== Felis catus NAMPT – Nicotinamide phosphoribosyltransferase [A0A337SB42] ==

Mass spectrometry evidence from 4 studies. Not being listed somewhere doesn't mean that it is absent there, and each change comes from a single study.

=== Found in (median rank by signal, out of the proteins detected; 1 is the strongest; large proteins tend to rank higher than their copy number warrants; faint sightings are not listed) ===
renal medulla; no. 390 of 2400 (1 study)
renal cortex; no. 600 of 2600 (1 study)
blood serum; no. 920 of 1600 (1 study)
skeletal muscle; no. 1200 of 2100 (1 study)
oocytes; no. 2000 of 3200 (1 study)